Dynactin subunit 2 (Dctn2) in Cricetulus griseus

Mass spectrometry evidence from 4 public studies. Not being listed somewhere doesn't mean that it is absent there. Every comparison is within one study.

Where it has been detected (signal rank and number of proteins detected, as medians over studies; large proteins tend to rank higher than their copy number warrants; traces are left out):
- CHO-K1 cells [#450 of 3700 (4 studies, 380 to 570)]
- CHO-K1GS cells [#1100 of 4700 (1 study)]

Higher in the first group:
- late death phase vs logarithmic phase — CHO-K1 suspension cells from bioreactor cultures — 4.9x (n=2)

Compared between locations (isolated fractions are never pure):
- small extracellular vesicles vs microvesicles, late death phase — Cricetulus griseus CHO-K1 cells — quantified only in EV late death (n=2)
- small extracellular vesicles vs soluble host cell protein, late death phase — Cricetulus griseus CHO-K1 cells — quantified only in EV late death (n=2)